# Rcbtb2 – RCC1 and BTB domain-containing protein 2 in Rattus norvegicus [Q6P798]

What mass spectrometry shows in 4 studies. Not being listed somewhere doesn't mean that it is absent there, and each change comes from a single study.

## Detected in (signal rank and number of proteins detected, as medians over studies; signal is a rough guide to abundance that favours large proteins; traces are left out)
* liver [no. 3700 of 5900 (2 studies, 2700 to 4600)]
* left atrium [no. 3700 of 5600 (1 study)]
* right atrium [no. 3800 of 5700 (1 study)]
* heart primordium [no. 4400 of 7200 (1 study)]
* primitive heart tube [no. 4800 of 7100 (1 study)]

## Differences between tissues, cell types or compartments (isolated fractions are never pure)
* heart tissue of rats; right atrium vs right ventricle: 2.6× higher (n=3)